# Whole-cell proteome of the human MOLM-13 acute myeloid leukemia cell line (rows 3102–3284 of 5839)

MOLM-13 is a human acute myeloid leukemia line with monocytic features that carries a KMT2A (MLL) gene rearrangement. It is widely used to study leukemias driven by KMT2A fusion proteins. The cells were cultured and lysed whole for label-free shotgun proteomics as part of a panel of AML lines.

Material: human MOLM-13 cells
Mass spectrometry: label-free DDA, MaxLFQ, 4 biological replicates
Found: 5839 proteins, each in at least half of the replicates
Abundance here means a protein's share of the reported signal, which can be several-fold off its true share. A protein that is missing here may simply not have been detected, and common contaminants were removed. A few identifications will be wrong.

Importin-8 (IPO8) [O15397]: 29 ppm; Large ribosomal subunit protein uL18m (MRPL18) [Q9H0U6]: 29 ppm; Anaphase-promoting complex subunit 7 (ANAPC7) [Q9UJX3]: 29 ppm; Exosome complex component RRP46 (EXOSC5) [Q9NQT4]: 29 ppm; Ras-related protein Rab-9A (RAB9A) [P51151]: 29 ppm; Neurochondrin (NCDN) [Q9UBB6]: 29 ppm; U3 small nucleolar ribonucleoprotein protein IMP4 (IMP4) [Q96G21]: 29 ppm; Telomeric repeat-binding factor 2 (TERF2) [Q15554]: 29 ppm; Autotaxin (ENPP2) [Q13822]: 29 ppm; Zinc transporter ZIP11 (SLC39A11) [Q8N1S5]: 29 ppm; Insulin receptor (INSR) [P06213]: 29 ppm; Terminal uridylyltransferase 7 (TUT7) [Q5VYS8]: 29 ppm; Exocyst complex component 1 (EXOC1) [Q9NV70]: 29 ppm; Small ribosomal subunit protein uS15m (MRPS15) [P82914]: 29 ppm; Conserved oligomeric Golgi complex subunit 2 (COG2) [Q14746]: 28 ppm; Histone-lysine N-methyltransferase 2D (KMT2D) [O14686]: 28 ppm; Alpha-globin transcription factor CP2 (TFCP2) [Q12800]: 28 ppm; Charged multivesicular body protein 6 (CHMP6) [Q96FZ7]: 28 ppm; Mothers against decapentaplegic homolog 3 (SMAD3) [P84022]: 28 ppm; Dual specificity mitogen-activated protein kinase kinase 3 (MAP2K3) [P46734]: 28 ppm; Protein phosphatase 1F (PPM1F) [P49593]: 28 ppm; Histone-lysine N-methyltransferase EZH2 (EZH2) [Q15910]: 28 ppm; Large ribosomal subunit protein mL43 (MRPL43) [Q8N983]: 28 ppm.
COMM domain-containing protein 5 (COMMD5) [Q9GZQ3]: 28 ppm; Testis-expressed protein 2 (TEX2) [Q8IWB9]: 28 ppm; ADP-ribosyl cyclase/cyclic ADP-ribose hydrolase 1 (CD38) [P28907]: 28 ppm; NADH dehydrogenase [ubiquinone] 1 beta subcomplex subunit 3 (NDUFB3) [O43676]: 28 ppm; Microtubule-associated protein RP/EB family member 2 (MAPRE2) [Q15555]: 28 ppm; Cohesin subunit SA-1 (STAG1) [Q8WVM7]: 28 ppm; U6 snRNA-associated Sm-like protein LSm7 (LSM7) [Q9UK45]: 28 ppm; Geranylgeranyl transferase type-1 subunit beta (PGGT1B) [P53609]: 28 ppm; MAP7 domain-containing protein 3 (MAP7D3) [Q8IWC1]: 28 ppm; Tubulin-specific chaperone C (TBCC) [Q15814]: 28 ppm; Splicing factor, suppressor of white-apricot homolog (SFSWAP) [Q12872]: 28 ppm; Homeobox protein cut-like 1 (CUX1) [P39880]: 28 ppm; E3 ubiquitin-protein ligase TRIM13 (TRIM13) [O60858]: 28 ppm; Protein SCO2 homolog, mitochondrial (SCO2) [O43819]: 28 ppm; Protein O-GlcNAcase (OGA) [O60502]: 28 ppm; Nuclear receptor-binding protein (NRBP1) [Q9UHY1]: 28 ppm; Tether containing UBX domain for GLUT4 (ASPSCR1) [Q9BZE9]: 28 ppm; Guanine nucleotide-binding protein-like 3-like protein (GNL3L) [Q9NVN8]: 28 ppm; E3 ubiquitin-protein ligase ZFP91 (ZFP91) [Q96JP5]: 28 ppm; Megakaryocyte-associated tyrosine-protein kinase (MATK) [P42679]: 28 ppm; N-acetylgalactosamine kinase (GALK2) [Q01415]: 28 ppm; Sorting nexin-12 (SNX12) [Q9UMY4]: 28 ppm; Oxysterol-binding protein-related protein 1 (OSBPL1A) [Q9BXW6]: 28 ppm.
Protein phosphatase 1 regulatory subunit 14B (PPP1R14B) [Q96C90]: 28 ppm; Cytosolic iron-sulfur assembly component 2B (CIAO2B) [Q9Y3D0]: 28 ppm; Armadillo repeat-containing protein 1 (ARMC1) [Q9NVT9]: 28 ppm; Protein FAM98A (FAM98A) [Q8NCA5]: 28 ppm; Synaptogyrin-2 (SYNGR2) [O43760]: 28 ppm; Exosome complex component RRP40 (EXOSC3) [Q9NQT5]: 28 ppm; Nucleolar protein 8 (NOL8) [Q76FK4]: 28 ppm; DNA dC->dU-editing enzyme APOBEC-3C (APOBEC3C) [Q9NRW3]: 28 ppm; Friend leukemia integration 1 transcription factor (FLI1) [Q01543]: 28 ppm; Huntingtin (HTT) [P42858]: 28 ppm; Ras-related protein Rap-2b (RAP2B) [P61225]: 28 ppm; Melanoma-associated antigen D2 (MAGED2) [Q9UNF1]: 28 ppm; Adenosine deaminase 2 (ADA2) [Q9NZK5]: 28 ppm; TNF receptor-associated factor 2 (TRAF2) [Q12933]: 28 ppm; Serine/threonine-protein phosphatase 2A 65 kDa regulatory subunit A beta isoform (PPP2R1B) [P30154]: 28 ppm; Ras-related protein Rab-11B (RAB11B) [Q15907]: 27 ppm; TSC22 domain family protein 4 (TSC22D4) [Q9Y3Q8]: 27 ppm; Arf-GAP with coiled-coil, ANK repeat and PH domain-containing protein 2 (ACAP2) [Q15057]: 27 ppm; Oxidized purine nucleoside triphosphate hydrolase (NUDT1) [P36639]: 27 ppm; ER membrane protein complex subunit 8 (EMC8) [O43402]: 27 ppm; Isochorismatase domain-containing protein 1 (ISOC1) [Q96CN7]: 27 ppm; Nucleolar MIF4G domain-containing protein 1 (NOM1) [Q5C9Z4]: 27 ppm; TBC1 domain family member 23 (TBC1D23) [Q9NUY8]: 27 ppm.
E3 ubiquitin-protein ligase RING2 (RNF2) [Q99496]: 27 ppm; Integrator complex subunit 9 (INTS9) [Q9NV88]: 27 ppm; Transcription factor MafG (MAFG) [O15525]: 27 ppm; Small COPII coat GTPase SAR1B (SAR1B) [Q9Y6B6]: 27 ppm; Nuclear valosin-containing protein-like (NVL) [O15381]: 27 ppm; tRNA (adenine(58)-N(1))-methyltransferase catalytic subunit TRMT61A (TRMT61A) [Q96FX7]: 27 ppm; Histone-lysine N-methyltransferase EHMT1 (EHMT1) [Q9H9B1]: 27 ppm; NADH-cytochrome b5 reductase 1 (CYB5R1) [Q9UHQ9]: 27 ppm; COMM domain-containing protein 4 (COMMD4) [Q9H0A8]: 27 ppm; Adenylate kinase isoenzyme 6 (AK6) [Q9Y3D8]: 27 ppm; Ras-related protein Rab-5A (RAB5A) [P20339]: 27 ppm; Zinc finger protein 516 (ZNF516) [Q92618]: 27 ppm; Short/branched chain specific acyl-CoA dehydrogenase, mitochondrial (ACADSB) [P45954]: 27 ppm; Very-long-chain (3R)-3-hydroxyacyl-CoA dehydratase 2 (HACD2) [Q6Y1H2]: 27 ppm; Cytoplasmic 60S subunit biogenesis factor ZNF622 (ZNF622) [Q969S3]: 27 ppm; Reticulon-1 (RTN1) [Q16799]: 27 ppm; Choline-phosphate cytidylyltransferase A (PCYT1A) [P49585]: 27 ppm; Coiled-coil domain-containing protein 88B (CCDC88B) [A6NC98]: 27 ppm; Mitochondrial glutamate carrier 1 (SLC25A22) [Q9H936]: 27 ppm; Complex I assembly factor TIMMDC1, mitochondrial (TIMMDC1) [Q9NPL8]: 27 ppm; Succinate dehydrogenase cytochrome b560 subunit, mitochondrial (SDHC) [Q99643]: 27 ppm; Cytochrome c oxidase subunit 1 (MT-CO1) [P00395]: 27 ppm; Angio-associated migratory cell protein (AAMP) [Q13685]: 27 ppm.
Nectin-2 (NECTIN2) [Q92692]: 27 ppm; Neutrophil cytosol factor 2 (NCF2) [P19878]: 27 ppm; DNA mismatch repair protein Mlh1 (MLH1) [P40692]: 27 ppm; UBX domain-containing protein 6 (UBXN6) [Q9BZV1]: 27 ppm; Zinc finger protein 512 (ZNF512) [Q96ME7]: 27 ppm; Serine/threonine-protein phosphatase 6 regulatory ankyrin repeat subunit A (ANKRD28) [O15084]: 27 ppm; U6 snRNA-associated Sm-like protein LSm1 (LSM1) [O15116]: 27 ppm; ATPase MORC2 (MORC2) [Q9Y6X9]: 27 ppm; PML-RARA-regulated adapter molecule 1 (PRAM1) [Q96QH2]: 27 ppm; ATP-dependent DNA helicase DDX31 (DDX31) [Q9H8H2]: 27 ppm; N(4)-(beta-N-acetylglucosaminyl)-L-asparaginase (AGA) [P20933]: 27 ppm; Kinesin-like protein KIF22 (KIF22) [Q14807]: 27 ppm; E3 ubiquitin-protein ligase TRIM22 (TRIM22) [Q8IYM9]: 27 ppm; [Pyruvate dehydrogenase [acetyl-transferring]]-phosphatase 1, mitochondrial (PDP1) [Q9P0J1]: 27 ppm; Torsin-1A (TOR1A) [O14656]: 27 ppm; Pseudouridylate synthase RPUSD2 (RPUSD2) [Q8IZ73]: 27 ppm; Nuclear cap-binding protein subunit 2 (NCBP2) [P52298]: 27 ppm; Recombining binding protein suppressor of hairless (RBPJ) [Q06330]: 27 ppm; Calcium/calmodulin-dependent protein kinase type 1 (CAMK1) [Q14012]: 27 ppm; Brefeldin A-inhibited guanine nucleotide-exchange protein 2 (ARFGEF2) [Q9Y6D5]: 27 ppm; Histone deacetylase complex subunit SAP130 (SAP130) [Q9H0E3]: 27 ppm; RNA-binding protein 5 (RBM5) [P52756]: 27 ppm; Peptidyl-prolyl cis-trans isomerase NIMA-interacting 4 (PIN4) [Q9Y237]: 27 ppm.
Mediator of RNA polymerase II transcription subunit 1 (MED1) [Q15648]: 26 ppm; Synapse-associated protein 1 (SYAP1) [Q96A49]: 26 ppm; Large ribosomal subunit protein mL48 (MRPL48) [Q96GC5]: 26 ppm; Regulatory-associated protein of mTOR (RPTOR) [Q8N122]: 26 ppm; RNA-binding protein FXR2 (FXR2) [P51116]: 26 ppm; Exocyst complex component 8 (EXOC8) [Q8IYI6]: 26 ppm; DNA-directed RNA polymerase, mitochondrial (POLRMT) [O00411]: 26 ppm; Transcription factor Sp1 (SP1) [P08047]: 26 ppm; Guanine nucleotide-binding protein subunit alpha-15 (GNA15) [P30679]: 26 ppm; Protein cholesin (CHLSN) [Q9BRJ6]: 26 ppm; Polyadenylate-binding protein-interacting protein 2 (PAIP2) [Q9BPZ3]: 26 ppm; Thioredoxin-related transmembrane protein 4 (TMX4) [Q9H1E5]: 26 ppm; 1-phosphatidylinositol 4,5-bisphosphate phosphodiesterase beta-3 (PLCB3) [Q01970]: 26 ppm; Coilin (COIL) [P38432]: 26 ppm; Unhealthy ribosome biogenesis protein 2 homolog (URB2) [Q14146]: 26 ppm; WD repeat-containing protein 44 (WDR44) [Q5JSH3]: 26 ppm; Nuclear receptor corepressor 2 (NCOR2) [Q9Y618]: 26 ppm; Mitogen-activated protein kinase kinase kinase 7 (MAP3K7) [O43318]: 26 ppm; Coagulation factor XIII A chain (F13A1) [P00488]: 26 ppm; Ribonuclease P protein subunit p40 (RPP40) [O75818]: 26 ppm; Ubiquitin thioesterase otulin (OTULIN) [Q96BN8]: 26 ppm; WW domain-binding protein 2 (WBP2) [Q969T9]: 26 ppm; Peroxisomal membrane protein 11B (PEX11B) [O96011]: 26 ppm.
Protein HTATIP2 (HTATIP2) [Q9BUP3]: 26 ppm; 45 kDa calcium-binding protein (SDF4) [Q9BRK5]: 26 ppm; GPI-anchor transamidase (PIGK) [Q92643]: 26 ppm; Thioredoxin-related transmembrane protein 2 (TMX2) [Q9Y320]: 26 ppm; Low-density lipoprotein receptor (LDLR) [P01130]: 26 ppm; Cyclin-dependent kinase 13 (CDK13) [Q14004]: 26 ppm; Protein LTV1 homolog (LTV1) [Q96GA3]: 26 ppm; MARCKS-related protein (MARCKSL1) [P49006]: 26 ppm; Bifunctional polynucleotide phosphatase/kinase (PNKP) [Q96T60]: 26 ppm; Cyclin-K (CCNK) [O75909]: 26 ppm; Cystatin-F (CST7) [O76096]: 26 ppm; Heparan sulfate 2-O-sulfotransferase 1 (HS2ST1) [Q7LGA3]: 26 ppm; TYRO protein tyrosine kinase-binding protein (TYROBP) [O43914]: 26 ppm; NADH dehydrogenase [ubiquinone] 1 alpha subcomplex assembly factor 3 (NDUFAF3) [Q9BU61]: 26 ppm; FAST kinase domain-containing protein 5, mitochondrial (FASTKD5) [Q7L8L6]: 26 ppm; Eukaryotic elongation factor 2 kinase (EEF2K) [O00418]: 26 ppm; PDZ and LIM domain protein 2 (PDLIM2) [Q96JY6]: 26 ppm; Ester hydrolase C11orf54 (C11orf54) [Q9H0W9]: 26 ppm; Large ribosomal subunit protein uL24m (MRPL24) [Q96A35]: 26 ppm; Cyclin-dependent kinase 5 (CDK5) [Q00535]: 26 ppm; Large ribosomal subunit protein uL30m (MRPL30) [Q8TCC3]: 26 ppm; Probable RNA-binding protein 19 (RBM19) [Q9Y4C8]: 26 ppm; OTU domain-containing protein 4 (OTUD4) [Q01804]: 26 ppm.
UDP-glucose 6-dehydrogenase (UGDH) [O60701]: 26 ppm; PIH1 domain-containing protein 1 (PIH1D1) [Q9NWS0]: 26 ppm; Anoctamin-6 (ANO6) [Q4KMQ2]: 26 ppm; Large ribosomal subunit protein uL2m (MRPL2) [Q5T653]: 25 ppm; Erbin (ERBIN) [Q96RT1]: 25 ppm; Mediator of RNA polymerase II transcription subunit 23 (MED23) [Q9ULK4]: 25 ppm; Guanidino acid hydrolase, mitochondrial (AGMAT) [Q9BSE5]: 25 ppm; RAF proto-oncogene serine/threonine-protein kinase (RAF1) [P04049]: 25 ppm; Chromatin accessibility complex protein 1 (CHRAC1) [Q9NRG0]: 25 ppm; Toll-interacting protein (TOLLIP) [Q9H0E2]: 25 ppm; Sphingolipid delta(4)-desaturase DES1 (DEGS1) [O15121]: 25 ppm; Large ribosomal subunit protein mL64 (GADD45GIP1) [Q8TAE8]: 25 ppm; Leucine zipper protein 1 (LUZP1) [Q86V48]: 25 ppm; SURP and G-patch domain-containing protein 1 (SUGP1) [Q8IWZ8]: 25 ppm; Chromatin assembly factor 1 subunit B (CHAF1B) [Q13112]: 25 ppm; Transmembrane emp24 domain-containing protein 1 (TMED1) [Q13445]: 25 ppm; Small ribosomal subunit protein uS3m (MRPS24) [Q96EL2]: 25 ppm; Selenocysteine lyase (SCLY) [Q96I15]: 25 ppm; NADH dehydrogenase [ubiquinone] 1 beta subcomplex subunit 8, mitochondrial (NDUFB8) [O95169]: 25 ppm; Receptor-interacting serine/threonine-protein kinase 1 (RIPK1) [Q13546]: 25 ppm; Ribosomal protein eL22-like (RPL22L1) [Q6P5R6]: 25 ppm; M-phase phosphoprotein 8 (MPHOSPH8) [Q99549]: 25 ppm.